**CYP18-1 – Peptidyl-prolyl cis-trans isomerase CYP18-1 in Arabidopsis thaliana**

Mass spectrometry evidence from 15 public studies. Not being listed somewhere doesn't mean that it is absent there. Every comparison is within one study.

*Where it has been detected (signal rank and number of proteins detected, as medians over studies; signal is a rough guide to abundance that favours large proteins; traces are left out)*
  root; rank 2100 of 7600 (3 studies, 2100 to 3400)
  whole plant; rank 2800 of 8500 (2 studies, 1900 to 3800)
  seed; rank 3300 of 7800 (1 study)
  seedling; rank 3400 of 5800 (7 studies, 2000 to 4100)
  shoot; rank 3500 of 6100 (2 studies, 3000 to 4000)

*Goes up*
  Arabidopsis thaliana Col-0 plants | nitrogen starvation vs control with nitrogen | 1.5-fold (n=4)

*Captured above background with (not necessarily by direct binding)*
  streptavidin pull-downs from biotin-treated 7-day-old Arabidopsis thaliana seedlings | GBPL3-TurboID-3HA pull-down vs wild-type control pull-down | quantified only in GBPL3 bait (n=2)
  streptavidin pull-downs from 10-day-old Arabidopsis thaliana seedlings | ACINUS-TurboID vs TurboID-YFP control | 39-fold (n=3)
  streptavidin pull-downs from 10-day-old Arabidopsis thaliana seedlings | SR45-TurboID vs TurboID-YFP control | quantified only in SR45-TurboID (n=3)
  streptavidin pull-downs from biotin-treated Arabidopsis thaliana seedlings expressing TurboID fusions | RSB-TurboID pull-down vs YFP-TurboID control | 2.1-fold (n=3)